# Fructose-bisphosphate aldolase (fba) in Pseudomonas aeruginosa [Q9I5Y1]

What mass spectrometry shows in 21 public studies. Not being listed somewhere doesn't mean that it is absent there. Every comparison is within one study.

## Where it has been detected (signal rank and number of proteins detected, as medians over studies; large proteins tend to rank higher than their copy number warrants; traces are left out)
cultured cells [rank 130 of 2300 (15 studies, middle half 120 to 170)]
cultured cells (Pseudomonas aeruginosa with Pseudomonas phage phiKZ) [rank 180 of 3000 (2 studies)]
intracellular in epithelial cells (Pseudomonas aeruginosa with Homo sapiens) [rank 210 of 4200 (1 study)]
cultured cells (Pseudomonas aeruginosa with Pseudomonas phage WCHPA-P1) [rank 320 of 3400 (1 study)]
cultured cells (Pseudomonas aeruginosa with Achromobacter xylosoxidans) [rank 200 of 840 (1 study)]

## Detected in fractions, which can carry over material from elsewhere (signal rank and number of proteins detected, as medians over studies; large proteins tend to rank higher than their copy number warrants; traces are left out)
cultured cells, soluble fraction [rank 120 of 2200 (1 study)]
cultured cells, cell surface [rank 130 of 930 (1 study)]
cultured cells, membranes [rank 310 of 3600 (1 study)]
cultured cells, culture medium (Pseudomonas aeruginosa with Achromobacter xylosoxidans) [rank 91 of 300 (1 study)]
cultured cells, extracellular vesicles [rank 230 of 1800 (1 study)]

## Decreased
10 µM D3 vs DMSO — Pseudomonas aeruginosa PAO1 cells — 1.7x (n=4)